## Trap1 – Heat shock protein 75 kDa, mitochondrial, Cricetulus griseus

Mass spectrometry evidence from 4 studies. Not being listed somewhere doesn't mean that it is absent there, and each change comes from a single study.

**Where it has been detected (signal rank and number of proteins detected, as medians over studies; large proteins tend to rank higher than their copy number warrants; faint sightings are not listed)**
CHO-K1GS cells: #110 of 4700 (1 study)
CHO cells: #110 of 1100 (1 study)
CHO-K1 cells: #300 of 4400 (3 studies, 270 to 370)